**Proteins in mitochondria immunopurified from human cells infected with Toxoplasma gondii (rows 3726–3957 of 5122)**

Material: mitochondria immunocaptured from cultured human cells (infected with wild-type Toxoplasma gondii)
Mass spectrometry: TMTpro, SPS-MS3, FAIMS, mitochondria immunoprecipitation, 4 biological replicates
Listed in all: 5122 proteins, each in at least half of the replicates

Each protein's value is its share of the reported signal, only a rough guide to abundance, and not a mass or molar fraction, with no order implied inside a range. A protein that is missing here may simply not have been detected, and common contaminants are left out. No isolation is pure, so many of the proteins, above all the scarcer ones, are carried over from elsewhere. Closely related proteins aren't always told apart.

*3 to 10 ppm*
ABCB8 (Mitochondrial potassium channel ATP-binding subunit) from Homo sapiens  usual location: mitochondrion
ACTR3 (Actin-related protein 3) from Homo sapiens  usual location: cytoplasm and cytoskeleton
ADAMTS1 (A disintegrin and metalloproteinase with thrombospondin motifs 1) from Homo sapiens  usual location: secreted and extracellular space
AKAP13 (A-kinase anchor protein 13) from Homo sapiens  usual location: cytoplasm and cytosol
ANO6 (Anoctamin-6) from Homo sapiens  usual location: cell membrane
ANO8 (Anoctamin-8) from Homo sapiens  usual location: cell membrane
ANXA11 (Annexin A11) from Homo sapiens  usual location: cytoplasm and melanosome
AP2S1 (AP-2 complex subunit sigma) from Homo sapiens  usual location: cell membrane and membrane
ARID1A (AT-rich interactive domain-containing protein 1A) from Homo sapiens  usual location: nucleus
ARID1B (AT-rich interactive domain-containing protein 1B) from Homo sapiens  usual location: nucleus
ARPC5 (Actin-related protein 2/3 complex subunit 5) from Homo sapiens  usual location: cytoplasm and cytoskeleton
ATE1 (Arginyl-tRNA--protein transferase 1) from Homo sapiens  usual location: nucleus and cytoplasm
ATP23 (Mitochondrial inner membrane protease ATP23 homolog) from Homo sapiens
ATP6V0A1 (V-type proton ATPase 116 kDa subunit a 1) from Homo sapiens  usual location: cytoplasmic vesicle and clathrin-coated vesicle membrane
BAIAP2L1 (BAR/IMD domain-containing adapter protein 2-like 1) from Homo sapiens  usual location: cytoplasm and cytoskeleton
BATF3 (Basic leucine zipper transcriptional factor ATF-like 3) from Homo sapiens  usual location: nucleus
BBC3 (Bcl-2-binding component 3, isoforms 1/2) from Homo sapiens  usual location: mitochondrion
BICD2 (Protein bicaudal D homolog 2) from Homo sapiens  usual location: Golgi and cytoplasm
BRPF3 (Bromodomain and PHD finger-containing protein 3) from Homo sapiens  usual location: nucleus
C1orf198 (Uncharacterized protein C1orf198) from Homo sapiens  usual location: cytoplasm
C2orf69 (Mitochondrial protein C2orf69) from Homo sapiens  usual location: mitochondrion
C8orf82 (UPF0598 protein C8orf82) from Homo sapiens
CCDC61 (Centrosomal protein CCDC61) from Homo sapiens  usual location: cytoplasm and cytoskeleton
CCDC71 (Coiled-coil domain-containing protein 71) from Homo sapiens
CCNT1 (Cyclin-T1) from Homo sapiens  usual location: nucleus
CD99L2 (CD99 antigen-like protein 2) from Homo sapiens  usual location: cell membrane and cell junction
CDK1 (Cyclin-dependent kinase 1) from Homo sapiens  usual location: nucleus and cytoplasm
CDYL (Chromodomain Y-like protein) from Homo sapiens  usual location: nucleus and chromosome
CEP55 (Centrosomal protein of 55 kDa) from Homo sapiens  usual location: cytoplasm and cytoskeleton
CEP97 (Centrosomal protein of 97 kDa) from Homo sapiens  usual location: cytoplasm and cytoskeleton
CEPT1 (Choline/ethanolaminephosphotransferase 1) from Homo sapiens  usual location: endoplasmic reticulum and nucleus
CFDP1 (Craniofacial development protein 1) from Homo sapiens  usual location: chromosome and centromere
CHPF (Chondroitin sulfate synthase 2) from Homo sapiens  usual location: Golgi and cytoplasm
CIAO2B (Cytosolic iron-sulfur assembly component 2B) from Homo sapiens  usual location: nucleus and cytoplasm
CLTA (Clathrin light chain A) from Homo sapiens  usual location: cytoplasmic vesicle membrane and membrane
CRKL (Crk-like protein) from Homo sapiens
CUL2 (Cullin-2) from Homo sapiens  usual location: nucleus
DCTN5 (Dynactin subunit 5) from Homo sapiens  usual location: cytoplasm and cytoskeleton
DDAH2 (Putative hydrolase DDAH2) from Homo sapiens  usual location: cytoplasm and mitochondrion
DDX51 (ATP-dependent RNA helicase DDX51) from Homo sapiens  usual location: nucleus and nucleolus
DHFR (Dihydrofolate reductase) from Homo sapiens  usual location: mitochondrion and cytoplasm
DHRS7B (Dehydrogenase/reductase SDR family member 7B) from Homo sapiens  usual location: endoplasmic reticulum
DHX8 (ATP-dependent RNA helicase DHX8) from Homo sapiens  usual location: nucleus
DLG3 (Disks large homolog 3) from Homo sapiens
DNAJC14 (DnaJ homolog subfamily C member 14) from Homo sapiens  usual location: endoplasmic reticulum
DNAJC4 (DnaJ homolog subfamily C member 4) from Homo sapiens  usual location: membrane
DOCK7 (Dedicator of cytokinesis protein 7) from Homo sapiens  usual location: cell projection and axon
DPM3 (Dolichol-phosphate mannosyltransferase subunit 3) from Homo sapiens  usual location: endoplasmic reticulum
DTNB/DTNA (Dystrobrevin beta) from Homo sapiens  usual location: cytoplasm and postsynaptic density
DZIP1L (Cilium assembly protein DZIP1L) from Homo sapiens  usual location: cytoplasm and cytoskeleton
EIF3D (Eukaryotic translation initiation factor 3 subunit D) from Homo sapiens  usual location: cytoplasm
EIF4H (Eukaryotic translation initiation factor 4H) from Homo sapiens  usual location: cytoplasm and perinuclear region
EMC3 (ER membrane protein complex subunit 3) from Homo sapiens  usual location: endoplasmic reticulum
EML3 (Echinoderm microtubule-associated protein-like 3) from Homo sapiens  usual location: cytoplasm and cytoskeleton
EPS8L1 (Epidermal growth factor receptor kinase substrate 8-like protein 1) from Homo sapiens  usual location: cytoplasm
ERCC4 (DNA repair endonuclease XPF) from Homo sapiens  usual location: nucleus and chromosome
ERGIC1 (Endoplasmic reticulum-Golgi intermediate compartment protein 1) from Homo sapiens  usual location: endoplasmic reticulum and Golgi
ERVK3-1 (Endogenous retrovirus group K3 member 1) from Homo sapiens
ESPL1 (Separin) from Homo sapiens  usual location: cytoplasm and nucleus
ETFRF1 (Electron transfer flavoprotein regulatory factor 1) from Homo sapiens  usual location: mitochondrion
ETV3 (ETS translocation variant 3) from Homo sapiens  usual location: nucleus
FAM193A (Protein FAM193A) from Homo sapiens
FAM98A (Protein FAM98A) from Homo sapiens
FAM98B (Protein FAM98B) from Homo sapiens  usual location: nucleus and cytoplasm
FKRP (Ribitol 5-phosphate transferase FKRP) from Homo sapiens  usual location: Golgi and secreted
GAL (Galanin peptides) from Homo sapiens  usual location: secreted
GAS1 (Growth arrest-specific protein 1) from Homo sapiens  usual location: cell membrane
GBF1 (Golgi-specific brefeldin A-resistance guanine nucleotide exchange factor 1) from Homo sapiens  usual location: Golgi and endoplasmic reticulum
GHDC (GH3 domain-containing protein) from Homo sapiens  usual location: endoplasmic reticulum and nucleus
GLIPR2 (Golgi-associated plant pathogenesis-related protein 1) from Homo sapiens  usual location: Golgi
GNAI1 (Guanine nucleotide-binding protein G(i) subunit alpha-1) from Homo sapiens  usual location: nucleus and cytoplasm
GPC1 (Glypican-1) from Homo sapiens  usual location: cell membrane and endosome
GRAMD4 (GRAM domain-containing protein 4) from Homo sapiens  usual location: mitochondrion and endoplasmic reticulum
H2AX (Histone H2AX) from Homo sapiens  usual location: nucleus and chromosome
HAUS4 (HAUS augmin-like complex subunit 4) from Homo sapiens  usual location: cytoplasm and cytoskeleton
HINT3 (Adenosine 5'-monophosphoramidase HINT3) from Homo sapiens  usual location: cytoplasm and nucleus
HYI (Putative hydroxypyruvate isomerase) from Homo sapiens
INF2 (Inverted formin-2) from Homo sapiens  usual location: cytoplasm and perinuclear region
IPO7 (Importin-7) from Homo sapiens  usual location: cytoplasm and nucleus
ITGA2 (Integrin alpha-2) from Homo sapiens  usual location: membrane
KANSL2 (KAT8 regulatory NSL complex subunit 2) from Homo sapiens  usual location: nucleus and mitochondrion
KATNA1 (Katanin p60 ATPase-containing subunit A1) from Homo sapiens  usual location: cytoplasm and midbody
KIF1C (Kinesin-like protein KIF1C) from Homo sapiens  usual location: cytoplasm and cytoskeleton
KIF26B (Kinesin-like protein KIF26B) from Homo sapiens  usual location: cytoplasm and cytoskeleton
LRRC8A (Volume-regulated anion channel subunit LRRC8A) from Homo sapiens  usual location: cell membrane and lysosome
LUC7L (Putative RNA-binding protein Luc7-like 1) from Homo sapiens
LZTS2 (Leucine zipper putative tumor suppressor 2) from Homo sapiens  usual location: cytoplasm and cytoskeleton
MAP1B (Microtubule-associated protein 1B) from Homo sapiens  usual location: cytoplasm and cytoskeleton
MAPK14 (Mitogen-activated protein kinase 14) from Homo sapiens  usual location: cytoplasm and nucleus
MARS1 (Methionine--tRNA ligase, cytoplasmic) from Homo sapiens  usual location: cytoplasm and cytosol
MCM3 (DNA replication licensing factor MCM3) from Homo sapiens  usual location: nucleus and chromosome
MCM4 (DNA replication licensing factor MCM4) from Homo sapiens  usual location: nucleus and chromosome
MCRIP2 (MAPK regulated corepressor interacting protein 2) from Homo sapiens  usual location: cytoplasm and stress granule
MEF2D (Myocyte-specific enhancer factor 2D) from Homo sapiens  usual location: nucleus
METAP2 (Methionine aminopeptidase 2) from Homo sapiens  usual location: cytoplasm
MGST2 (Microsomal glutathione S-transferase 2) from Homo sapiens  usual location: endoplasmic reticulum and microsome membrane
MICOS13 (MICOS complex subunit MIC13) from Homo sapiens  usual location: mitochondrion
MPDZ (Multiple PDZ domain protein) from Homo sapiens  usual location: cell membrane and apical cell membrane
MTA1 (Metastasis-associated protein MTA1) from Homo sapiens  usual location: nucleus and cytoplasm
NELFA (Negative elongation factor A) from Homo sapiens  usual location: nucleus
NR1H2 (Oxysterols receptor LXR-beta) from Homo sapiens  usual location: nucleus
NSFL1C (NSFL1 cofactor p47) from Homo sapiens  usual location: nucleus and Golgi
OSBPL11 (Oxysterol-binding protein-related protein 11) from Homo sapiens  usual location: late endosome membrane and Golgi
OSGEPL1 (tRNA N6-adenosine threonylcarbamoyltransferase, mitochondrial) from Homo sapiens  usual location: mitochondrion
PAFAH1B3 (Platelet-activating factor acetylhydrolase IB subunit alpha1) from Homo sapiens  usual location: cytoplasm
PARD3 (Partitioning defective 3 homolog) from Homo sapiens  usual location: cytoplasm and endomembrane system
PARN (Poly(A)-specific ribonuclease PARN) from Homo sapiens  usual location: nucleus and cytoplasm
PHF8 (Histone lysine demethylase PHF8) from Homo sapiens  usual location: nucleus and nucleolus
PIN1 (Peptidyl-prolyl cis-trans isomerase NIMA-interacting 1) from Homo sapiens  usual location: nucleus and cytoplasm
PKP2 (Plakophilin-2) from Homo sapiens  usual location: nucleus and cell junction
PLXDC2 (Plexin domain-containing protein 2) from Homo sapiens  usual location: membrane
PODXL (Podocalyxin) from Homo sapiens  usual location: apical cell membrane and cell projection
POLA1 (DNA polymerase alpha catalytic subunit) from Homo sapiens  usual location: nucleus and cytoplasm
PPIE (Peptidyl-prolyl cis-trans isomerase E) from Homo sapiens  usual location: nucleus
PPP1R35 (Protein phosphatase 1 regulatory subunit 35) from Homo sapiens  usual location: cytoplasm and cytoskeleton
PPP1R9A (Neurabin-1) from Homo sapiens  usual location: cytoplasm and cytoskeleton
PPRC1 (Peroxisome proliferator-activated receptor gamma coactivator-related protein 1) from Homo sapiens  usual location: nucleus
PRKCD (Protein kinase C delta type) from Homo sapiens  usual location: cytoplasm and perinuclear region
PSD1pv (Phosphatidylserine decarboxylase 2 proenzyme) from Toxoplasma gondii  usual location: parasitophorous vacuole and cytoplasmic vesicle
PSMD1 (26S proteasome non-ATPase regulatory subunit 1) from Homo sapiens
PTDSS2 (Phosphatidylserine synthase 2) from Homo sapiens  usual location: endoplasmic reticulum
PYM1 (Partner of Y14 and mago) from Homo sapiens  usual location: cytoplasm and nucleus
RAB35 (Ras-related protein Rab-35) from Homo sapiens  usual location: cell membrane and membrane
RAD18 (E3 ubiquitin-protein ligase RAD18) from Homo sapiens  usual location: nucleus and cytoplasm
RBFOX2 (RNA binding protein fox-1 homolog 2) from Homo sapiens  usual location: nucleus and cytoplasm
RGPD8 (RANBP2-like and GRIP domain-containing protein 8) from Homo sapiens
RHBDD3 (Rhomboid domain-containing protein 3) from Homo sapiens  usual location: membrane
RNF126 (E3 ubiquitin-protein ligase RNF126) from Homo sapiens  usual location: cytoplasm and nucleus
RPA2 (Replication protein A 32 kDa subunit) from Homo sapiens  usual location: nucleus and pml body
RPAP2 (Putative RNA polymerase II subunit B1 CTD phosphatase RPAP2) from Homo sapiens  usual location: cytoplasm and nucleus
RPF2 (Ribosome production factor 2 homolog) from Homo sapiens  usual location: nucleus and nucleolus
RPL18A (Large ribosomal subunit protein eL20) from Homo sapiens  usual location: cytoplasm
RRAS2 (Ras-related protein R-Ras2) from Homo sapiens  usual location: cell membrane and Golgi
SCAMP4 (Secretory carrier-associated membrane protein 4) from Homo sapiens  usual location: membrane
SCARA3 (Scavenger receptor class A member 3) from Homo sapiens  usual location: endoplasmic reticulum and Golgi
SCARA5 (Scavenger receptor class A member 5) from Homo sapiens  usual location: cell membrane
SEC13 (Protein SEC13 homolog) from Homo sapiens
SHB (SH2 domain-containing adapter protein B) from Homo sapiens  usual location: cytoplasm and cell membrane
SIPA1L1 (Signal-induced proliferation-associated 1-like protein 1) from Homo sapiens  usual location: cytoplasm and cytoskeleton
SLC20A1 (Sodium-dependent phosphate transporter 1) from Homo sapiens  usual location: cell membrane
SLC2A1 (Solute carrier family 2, facilitated glucose transporter member 1) from Homo sapiens  usual location: cell membrane and melanosome
SLC39A14 (Metal cation symporter ZIP14) from Homo sapiens  usual location: cell membrane and apical cell membrane
SLC9A6 (Sodium/hydrogen exchanger 6) from Homo sapiens  usual location: endosome membrane and recycling endosome membrane
SLK (STE20-like serine/threonine-protein kinase) from Homo sapiens  usual location: cytoplasm
SMARCAL1 (SWI/SNF-related matrix-associated actin-dependent regulator of chromatin subfamily A-like protein 1) from Homo sapiens  usual location: nucleus
SMCHD1 (Structural maintenance of chromosomes flexible hinge domain-containing protein 1) from Homo sapiens  usual location: chromosome
SPIRE1 (Protein spire homolog 1) from Homo sapiens  usual location: cytoplasm and cytoskeleton
SPTLC1 (Serine palmitoyltransferase 1) from Homo sapiens  usual location: endoplasmic reticulum
SREBF2 (Sterol regulatory element-binding protein 2) from Homo sapiens  usual location: endoplasmic reticulum and Golgi
SRXN1 (Sulfiredoxin-1) from Homo sapiens  usual location: cytoplasm
STIM2 (Stromal interaction molecule 2) from Homo sapiens  usual location: endoplasmic reticulum
STRBP (Spermatid perinuclear RNA-binding protein) from Homo sapiens  usual location: cytoplasm
STX17 (Syntaxin-17) from Homo sapiens  usual location: endoplasmic reticulum and smooth endoplasmic reticulum membrane
SUGP1 (SURP and G-patch domain-containing protein 1) from Homo sapiens  usual location: nucleus
SUPT5H (Transcription elongation factor SPT5) from Homo sapiens  usual location: nucleus
SURF4 (Surfeit locus protein 4) from Homo sapiens  usual location: endoplasmic reticulum and Golgi
SYAP1 (Synapse-associated protein 1) from Homo sapiens  usual location: cytoplasm and perinuclear region
TAF15 (TATA-binding protein-associated factor 2N) from Homo sapiens  usual location: nucleus and cytoplasm
TAOK2 (Serine/threonine-protein kinase TAO2) from Homo sapiens  usual location: cytoplasmic vesicle membrane and cytoplasm
TBX3 (T-box transcription factor TBX3) from Homo sapiens  usual location: nucleus
TGGT1_200320 (Hypoxanthine phosphoribosyltransferase) from Toxoplasma gondii
TGGT1_203300 (Transmembrane protein) from Toxoplasma gondii
TGGT1_204160 (Eukaryotic translation initiation factor 2A) from Toxoplasma gondii
TGGT1_206600 (Sigma-70, region 3 protein) from Toxoplasma gondii
TGGT1_207370 (Uncharacterized protein) from Toxoplasma gondii
TGGT1_209280 (Uncharacterized protein) from Toxoplasma gondii
TGGT1_212190 (RNA recognition motif-containing protein) from Toxoplasma gondii
TGGT1_212820 (Ubiquitin family protein) from Toxoplasma gondii
TGGT1_214290 (DJ-1 family protein) from Toxoplasma gondii
TGGT1_215150 (AP2 domain transcription factor AP2X-9) from Toxoplasma gondii
TGGT1_217540 (RNA recognition motif-containing protein) from Toxoplasma gondii
TGGT1_220260 (RecQ-mediated genome instability protein 1) from Toxoplasma gondii
TGGT1_223590 (proteasome endopeptidase complex) from Toxoplasma gondii
TGGT1_224660 (Transcription factor s-ii (Tfiis), central domain-containing protein) from Toxoplasma gondii
TGGT1_227610 (TRAPPC10/Trs130 N-terminal domain-containing protein) from Toxoplasma gondii
TGGT1_236210 (Putative peptidase M16 family potein) from Toxoplasma gondii
TGGT1_238050 (Nuclease and tudor domain-containing protein) from Toxoplasma gondii
TGGT1_243800 (Putative long-chain fatty acid CoA ligase) from Toxoplasma gondii
TGGT1_247220 (Nudix-type motif 9 isoform a family protein) from Toxoplasma gondii
TGGT1_249440 (Uncharacterized protein) from Toxoplasma gondii
TGGT1_251630 (Vacuolar zinc transporter TgZnT) from Toxoplasma gondii  usual location: vacuole and cytoplasmic vesicle membrane
TGGT1_253330 (Rhoptry kinase family protein) from Toxoplasma gondii
TGGT1_253470 (Alveolin domain containing intermediate filament IMC13) from Toxoplasma gondii
TGGT1_256030 (Doublecortin domain-containing protein) from Toxoplasma gondii
TGGT1_256900 (DEAD/DEAH box helicase domain-containing protein) from Toxoplasma gondii
TGGT1_263630 (Transmembrane protein) from Toxoplasma gondii
TGGT1_265450 (Phosphotransferase) from Toxoplasma gondii
TGGT1_269442 (Calmodulin) from Toxoplasma gondii
TGGT1_270120 (Thioredoxin-like protein TLP1) from Toxoplasma gondii
TGGT1_273460 (Eukaryotic translation initiation factor 3 subunit L) from Toxoplasma gondii
TGGT1_275802 (Signal recognition particle subunit SRP72) from Toxoplasma gondii
TGGT1_284190 (pyruvate carboxylase) from Toxoplasma gondii
TGGT1_285980B (Glucosephosphate-mutase GPM1) from Toxoplasma gondii
TGGT1_286600 (Uncharacterized protein) from Toxoplasma gondii
TGGT1_286790 (Nuclear factor NF2) from Toxoplasma gondii
TGGT1_292190 (U3 snoRNP, related protein) from Toxoplasma gondii
TGGT1_293590 (Nodulation protein E) from Toxoplasma gondii
TGGT1_297470 (Putative myosin light chain 2) from Toxoplasma gondii
TGGT1_300200 (Histone H2A) from Toxoplasma gondii
TGGT1_304710 (Eukaryotic peptide chain release factor subunit 1) from Toxoplasma gondii
TGGT1_309950 (NLE (NUC135) domain-containing protein) from Toxoplasma gondii
TGGT1_311690 (UBA/TS-N domain-containing protein) from Toxoplasma gondii
TGGT1_313190 (Rab18/RabC-family small GTPase) from Toxoplasma gondii
TGGT1_313910 (RNA recognition motif 2 protein) from Toxoplasma gondii
TGGT1_315270 (Uncharacterized protein) from Toxoplasma gondii
TGGT1_320140 (Putative ubiquinol-cytochrome c reductase hinge protein) from Toxoplasma gondii
TGGT1_320450 (Ribosome biogenesis regulatory protein) from Toxoplasma gondii
TGGT1_356400 (cAMP-dependent protein kinase) from Toxoplasma gondii
TGGT1_360830 (Nucleoside-triphosphatase) from Toxoplasma gondii
THG1L (Probable tRNA(His) guanylyltransferase) from Homo sapiens  usual location: cytoplasm and mitochondrion
TIMP1 (Metalloproteinase inhibitor 1) from Homo sapiens  usual location: secreted
TMEM132A (Transmembrane protein 132A) from Homo sapiens  usual location: Golgi and endoplasmic reticulum
TMEM177 (Transmembrane protein 177) from Homo sapiens  usual location: mitochondrion
TMUB1 (Transmembrane and ubiquitin-like domain-containing protein 1) from Homo sapiens  usual location: membrane and postsynaptic cell membrane
TNKS1BP1 (182 kDa tankyrase-1-binding protein) from Homo sapiens  usual location: nucleus and cytoplasm
TRPM7 (Transient receptor potential cation channel subfamily M member 7) from Homo sapiens  usual location: cell membrane and cytoplasmic vesicle membrane
TUSC3 (Dolichyl-diphosphooligosaccharide--protein glycosyltransferase subunit TUSC3) from Homo sapiens  usual location: endoplasmic reticulum
TYRO3 (Tyrosine-protein kinase receptor TYRO3) from Homo sapiens  usual location: cell membrane
U2AF2 (Splicing factor U2AF 65 kDa subunit) from Homo sapiens  usual location: nucleus
USP33 (Ubiquitin carboxyl-terminal hydrolase 33) from Homo sapiens  usual location: cytoplasm and perinuclear region
UTRN (Utrophin) from Homo sapiens  usual location: postsynaptic cell membrane and cytoplasm
VANGL1 (Vang-like protein 1) from Homo sapiens  usual location: cell membrane
VASN (Vasorin) from Homo sapiens  usual location: membrane and secreted
VTI1A (Vesicle transport through interaction with t-SNAREs homolog 1A) from Homo sapiens  usual location: cytoplasmic vesicle and Golgi
WAC (WW domain-containing adapter protein with coiled-coil) from Homo sapiens  usual location: nucleus
WDR89 (WD repeat-containing protein 89) from Homo sapiens
WTAP (Pre-mRNA-splicing regulator WTAP) from Homo sapiens  usual location: nucleus and nucleoplasm
YWHAH (14-3-3 protein eta) from Homo sapiens
ZFPL1 (Zinc finger protein-like 1) from Homo sapiens  usual location: Golgi
ZNF106 (Zinc finger protein 106) from Homo sapiens  usual location: nucleus and nucleolus
ZNF280C (Zinc finger protein 280C) from Homo sapiens  usual location: nucleus
ZNF8 (Zinc finger protein 8) from Homo sapiens  usual location: nucleus